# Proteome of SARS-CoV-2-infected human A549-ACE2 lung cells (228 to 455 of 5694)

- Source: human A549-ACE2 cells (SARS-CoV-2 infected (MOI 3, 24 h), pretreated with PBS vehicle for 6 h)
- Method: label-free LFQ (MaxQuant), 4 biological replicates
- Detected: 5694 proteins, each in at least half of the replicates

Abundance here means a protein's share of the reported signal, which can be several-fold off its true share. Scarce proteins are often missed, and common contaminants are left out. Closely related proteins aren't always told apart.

gene_name	name	amount (ppm)	found_in
PLEC	Plectin	820	4/4
ANP32B	Acidic leucine-rich nuclear phosphoprotein 32 family member B	820	4/4
ALYREF	THO complex subunit 4	820	4/4
MAN2C1	Alpha-mannosidase 2C1	820	4/4
CSTB	Cystatin-B	820	4/4
RPS17	Small ribosomal subunit protein eS17	820	4/4
HNRNPDL	Heterogeneous nuclear ribonucleoprotein D-like	820	4/4
HNRNPA3	Heterogeneous nuclear ribonucleoprotein A3	810	4/4
KPNB1	Importin subunit beta-1	810	4/4
GDI2	Rab GDP dissociation inhibitor beta	810	4/4
XRCC6	X-ray repair cross-complementing protein 6	810	4/4
RAB10	Ras-related protein Rab-10	800	4/4
KYNU	Kynureninase	800	4/4
ITGB1	Integrin beta-1	790	4/4
BOLA2	BolA-like protein 2	790	4/4
RPL18	Large ribosomal subunit protein eL18	790	4/4
RPS27	Small ribosomal subunit protein eS27	790	4/4
HNRNPC	Heterogeneous nuclear ribonucleoproteins C1/C2	790	4/4
RPLP0/RPLP0P6	Large ribosomal subunit protein uL10	780	4/4
DDX39B	Spliceosome RNA helicase DDX39B	780	4/4
PPIB	Peptidyl-prolyl cis-trans isomerase B	770	4/4
RPS16	Small ribosomal subunit protein uS9	770	4/4
LRRC59	Leucine-rich repeat-containing protein 59	760	4/4
SLC25A5	ADP/ATP translocase 2	750	4/4
RPS6	Small ribosomal subunit protein eS6	750	4/4
GSPT1	Eukaryotic peptide chain release factor GTP-binding subunit ERF3A	750	4/4
MATR3	Matrin-3	740	4/4
RPL21	Large ribosomal subunit protein eL21	740	4/4
CCT2	T-complex protein 1 subunit beta	730	4/4
RPL27A	Large ribosomal subunit protein uL15	730	4/4
RPS28	Small ribosomal subunit protein eS28	730	4/4
ANXA4	Annexin A4	730	4/4
YWHAG	14-3-3 protein gamma	730	4/4
SUMO2	Small ubiquitin-related modifier 2	730	4/4
TAF15	TATA-binding protein-associated factor 2N	730	4/4
CCT7	T-complex protein 1 subunit eta	720	4/4
VCL	Vinculin	720	4/4
G3BP1	Ras GTPase-activating protein-binding protein 1	720	4/4
H1-3	Histone H1.3	720	4/4
APEX1	DNA repair nuclease/redox regulator APEX1	720	4/4
HDGF	Hepatoma-derived growth factor	710	4/4
RPS11	Small ribosomal subunit protein uS17	710	4/4
SYNE1	Nesprin-1	710	4/4
PPP2R1A	Serine/threonine-protein phosphatase 2A 65 kDa regulatory subunit A alpha isoform	710	4/4
RPL10	Large ribosomal subunit protein uL16	710	4/4
RPL31	Large ribosomal subunit protein eL31	700	4/4
PCBP2	Poly(rC)-binding protein 2	700	4/4
SPTBN1	Spectrin beta chain, non-erythrocytic 1	690	4/4
JPT1	Jupiter microtubule associated homolog 1	690	4/4
CSE1L	Exportin-2	680	4/4
PRDX5	Peroxiredoxin-5, mitochondrial	680	4/4
HSPA4	Heat shock 70 kDa protein 4	680	4/4
SPTAN1	Spectrin alpha chain, non-erythrocytic 1	680	4/4
AHNAK2	Protein AHNAK2	680	4/4
SLC25A3	Solute carrier family 25 member 3	670	4/4
RPL23	Large ribosomal subunit protein uL14	670	4/4
GANAB	Neutral alpha-glucosidase AB	670	4/4
IDH1	Isocitrate dehydrogenase [NADP] cytoplasmic	670	4/4
RANBP1	Ran-specific GTPase-activating protein	670	4/4
RBM3	RNA-binding protein 3	660	4/4
RPL32	Large ribosomal subunit protein eL32	650	4/4
RPL11	Large ribosomal subunit protein uL5	650	4/4
EEF1B2	Elongation factor 1-beta	650	4/4
HNRNPF	Heterogeneous nuclear ribonucleoprotein F	650	4/4
CBR1	Carbonyl reductase [NADPH] 1	640	4/4
FABP5	Fatty acid-binding protein 5	640	4/4
CCT4	T-complex protein 1 subunit delta	640	4/4
CAPNS1	Calpain small subunit 1	640	4/4
NAMPT	Nicotinamide phosphoribosyltransferase	640	4/4
EPHX1	Epoxide hydrolase 1	640	4/4
SND1	Staphylococcal nuclease domain-containing protein 1	640	4/4
PSPH	Phosphoserine phosphatase	630	4/4
PTGR1	Prostaglandin reductase 1	630	4/4
PTMA	Prothymosin alpha	630	4/4
RPS8	Small ribosomal subunit protein eS8	630	4/4
RHOA	Transforming protein RhoA	630	4/4
ATIC	Bifunctional purine biosynthesis protein ATIC	630	4/4
PDIA6	Protein disulfide-isomerase A6	630	4/4
EEF1A2	Elongation factor 1-alpha 2	630	4/4
UBE2N	Ubiquitin-conjugating enzyme E2 N	620	4/4
TTC3	E3 ubiquitin-protein ligase TTC3	620	3/4
CBX3	Chromobox protein homolog 3	620	4/4
DNAAF10	Dynein axonemal assembly factor 10	620	4/4
HNRNPD	Heterogeneous nuclear ribonucleoprotein D0	620	4/4
ATP5F1D	ATP synthase F(1) complex subunit delta, mitochondrial	620	4/4
PRDX4	Peroxiredoxin-4	620	4/4
RPL34	Large ribosomal subunit protein eL34	610	4/4
BTF3	Transcription factor BTF3	610	4/4
FUS	RNA-binding protein FUS	610	4/4
DNAJA1	DnaJ homolog subfamily A member 1	610	4/4
CS	Citrate synthase, mitochondrial	610	4/4
RPL35	Large ribosomal subunit protein uL29	610	4/4
AHSA1	Activator of 90 kDa heat shock protein ATPase homolog 1	610	4/4
TLN1	Talin-1	610	4/4
PHB1	Prohibitin 1	610	4/4
SRSF2	Serine/arginine-rich splicing factor 2	600	4/4
PRDX6	Peroxiredoxin-6	600	4/4
CSRP1	Cysteine and glycine-rich protein 1	600	4/4
TUBB3	Tubulin beta-3 chain	600	4/4
PPA1	Inorganic pyrophosphatase	590	4/4
RPL13A	Large ribosomal subunit protein uL13	590	4/4
MACROH2A1	Core histone macro-H2A.1	590	4/4
RPL24	Large ribosomal subunit protein eL24	580	4/4
CYCS	Cytochrome c	580	4/4
CLIC1	Chloride intracellular channel protein 1	580	4/4
PYCR1	Pyrroline-5-carboxylate reductase 1, mitochondrial	570	4/4
RPS21	Small ribosomal subunit protein eS21	570	4/4
PHB2	Prohibitin-2	570	4/4
SRSF7	Serine/arginine-rich splicing factor 7	560	4/4
EIF1/EIF1B	Eukaryotic translation initiation factor 1	560	4/4
RPL28	Large ribosomal subunit protein eL28	560	4/4
CPS1	Carbamoyl-phosphate synthase [ammonia], mitochondrial	560	4/4
MGST1	Microsomal glutathione S-transferase 1	550	4/4
MAP1B	Microtubule-associated protein 1B	550	4/4
COTL1	Coactosin-like protein	550	4/4
RBBP7	Histone-binding protein RBBP7	550	4/4
RAC1	Ras-related C3 botulinum toxin substrate 1	550	4/4
CA12	Carbonic anhydrase 12	550	4/4
IMUP	Immortalization up-regulated protein	540	4/4
MAT2A	S-adenosylmethionine synthase isoform type-2	540	4/4
HNRNPAB	Heterogeneous nuclear ribonucleoprotein A/B	540	4/4
ARPC4	Actin-related protein 2/3 complex subunit 4	540	4/4
NUDC	Nuclear migration protein nudC	540	4/4
ILF3	Interleukin enhancer-binding factor 3	540	4/4
COX6A1	Cytochrome c oxidase subunit 6A1, mitochondrial	540	4/4
VDAC2	Non-selective voltage-gated ion channel VDAC2	530	4/4
ILF2	Interleukin enhancer-binding factor 2	530	4/4
FKBP4	Peptidyl-prolyl cis-trans isomerase FKBP4	530	4/4
VDAC1	Non-selective voltage-gated ion channel VDAC1	530	4/4
SLC7A5	Large neutral amino acids transporter small subunit 1	530	4/4
EBP	3-beta-hydroxysteroid-Delta(8),Delta(7)-isomerase	530	4/4
DHX9	ATP-dependent RNA helicase A	520	4/4
TUFM	Elongation factor Tu, mitochondrial	520	4/4
NDUFAF7	Protein arginine methyltransferase NDUFAF7, mitochondrial	520	4/4
UQCRC2	Cytochrome b-c1 complex subunit 2, mitochondrial	520	4/4
RAB4A	Ras-related protein Rab-4A	520	4/4
PLS3	Plastin-3	520	4/4
IMMT	MICOS complex subunit MIC60	520	4/4
HMOX1	Heme oxygenase 1	520	4/4
CHORDC1	Cysteine and histidine-rich domain-containing protein 1	520	4/4
CDC42	Cell division control protein 42 homolog	510	4/4
TRIM28	Transcription intermediary factor 1-beta	510	4/4
PSMA7	Proteasome subunit alpha type-7	500	4/4
CD63	CD63 antigen	500	4/4
ATE1	Arginyl-tRNA--protein transferase 1	500	4/4
ANP32A	Acidic leucine-rich nuclear phosphoprotein 32 family member A	500	4/4
EDF1	Endothelial differentiation-related factor 1	500	4/4
ALDOC	Fructose-bisphosphate aldolase C	500	4/4
AGR2	Anterior gradient protein 2 homolog	490	4/4
RCN1	Reticulocalbin-1	490	4/4
CCT8	T-complex protein 1 subunit theta	480	4/4
GOT2	Aspartate aminotransferase, mitochondrial	480	4/4
NONO	Non-POU domain-containing octamer-binding protein	480	4/4
BYSL	Bystin	480	4/4
GNB1	Guanine nucleotide-binding protein G(I)/G(S)/G(T) subunit beta-1	480	4/4
CTTN	Src substrate cortactin	480	4/4
CACYBP	Calcyclin-binding protein	480	4/4
SCYL2	SCY1-like protein 2	480	4/4
UBE2V1	Ubiquitin-conjugating enzyme E2 variant 1	480	4/4
UBE2L3/UBE2L5	Ubiquitin-conjugating enzyme E2 L3	480	4/4
CARHSP1	Calcium-regulated heat-stable protein 1	480	4/4
RPL29	Large ribosomal subunit protein eL29	480	4/4
RPL22	Large ribosomal subunit protein eL22	480	4/4
MYOF	Myoferlin	470	4/4
PSMA6	Proteasome subunit alpha type-6	470	4/4
WDR1	WD repeat-containing protein 1	470	4/4
PSMA1	Proteasome subunit alpha type-1	470	4/4
FKBP3	Peptidyl-prolyl cis-trans isomerase FKBP3	470	4/4
TPM4	Tropomyosin alpha-4 chain	470	4/4
EZR	Ezrin	460	4/4
SYNCRIP	Heterogeneous nuclear ribonucleoprotein Q	460	4/4
GSTO1	Glutathione S-transferase omega-1	460	4/4
RPL9	Large ribosomal subunit protein uL6	460	4/4
MDH1	Malate dehydrogenase, cytoplasmic	460	4/4
IQGAP1	Ras GTPase-activating-like protein IQGAP1	460	4/4
CD59	CD59 glycoprotein	450	4/4
TPM1	Tropomyosin alpha-1 chain	450	4/4
CAV1	Caveolin-1	450	4/4
PDIA4	Protein disulfide-isomerase A4	450	4/4
MTPN	Myotrophin	450	4/4
VAPA	Vesicle-associated membrane protein-associated protein A	450	4/4
RPS25	Small ribosomal subunit protein eS25	450	4/4
RPL37A	Large ribosomal subunit protein eL43	450	4/4
STMN1	Stathmin	450	4/4
RAB1B/RAB1C	Ras-related protein Rab-1B	440	4/4
CCT5	T-complex protein 1 subunit epsilon	440	4/4
GLO1	Lactoylglutathione lyase	440	4/4
PPP1R9A	Neurabin-1	430	4/4
DDOST	Dolichyl-diphosphooligosaccharide--protein glycosyltransferase 48 kDa subunit	430	4/4
RPS29	Small ribosomal subunit protein uS14	430	4/4
DDX3X	ATP-dependent RNA helicase DDX3X	430	4/4
PSIP1	PC4 and SFRS1-interacting protein	430	4/4
CLTA	Clathrin light chain A	430	4/4
UBE2I	SUMO-conjugating enzyme UBC9	430	4/4
EIF2S3/EIF2S3B	Eukaryotic translation initiation factor 2 subunit 3	430	4/4
RPL30	Large ribosomal subunit protein eL30	420	4/4
LRPPRC	Leucine-rich PPR motif-containing protein, mitochondrial	420	4/4
FSCN1	Fascin	420	4/4
SRSF3	Serine/arginine-rich splicing factor 3	420	4/4
SF3A3	Splicing factor 3A subunit 3	420	4/4
CAPN2	Calpain-2 catalytic subunit	420	4/4
NARS1	Asparagine--tRNA ligase, cytoplasmic	420	4/4
GCLM	Glutamate--cysteine ligase regulatory subunit	420	4/4
WARS1	Tryptophan--tRNA ligase, cytoplasmic	410	4/4
HMGB2	High mobility group protein B2	410	4/4
PSMD2	26S proteasome non-ATPase regulatory subunit 2	410	4/4
KHDRBS1	KH domain-containing, RNA-binding, signal transduction-associated protein 1	410	4/4
RPN1	Dolichyl-diphosphooligosaccharide--protein glycosyltransferase subunit 1	410	4/4
PDCD5	Programmed cell death protein 5	410	4/4
DARS1	Aspartate--tRNA ligase, cytoplasmic	410	4/4
H2BC21/H2BC3/H2BC17/…	Histone H2B type 2-E	410	4/4
CALU	Calumenin	410	4/4
IMPDH2	Inosine-5'-monophosphate dehydrogenase 2	410	4/4
TMED10	Transmembrane emp24 domain-containing protein 10	410	4/4
DYNLL1	Dynein light chain 1, cytoplasmic	410	4/4
PPP1CA	Serine/threonine-protein phosphatase PP1-alpha catalytic subunit	410	4/4
PON2	Serum paraoxonase/arylesterase 2	400	4/4
HACD3	Very-long-chain (3R)-3-hydroxyacyl-CoA dehydratase 3	400	4/4
LMO7	LIM domain only protein 7	400	4/4
DDT/DDTL	D-dopachrome decarboxylase	400	4/4
UBA1	Ubiquitin-like modifier-activating enzyme 1	400	4/4
PDLIM1	PDZ and LIM domain protein 1	400	4/4
ATP5PB	ATP synthase peripheral stalk subunit b, mitochondrial	400	4/4
NACA	Nascent polypeptide-associated complex subunit alpha, muscle-specific form	400	4/4
ITGB6	Integrin beta-6	400	4/4
SCD	Stearoyl-CoA desaturase	400	4/4
CAND1	Cullin-associated NEDD8-dissociated protein 1	390	4/4
IPO7	Importin-7	390	4/4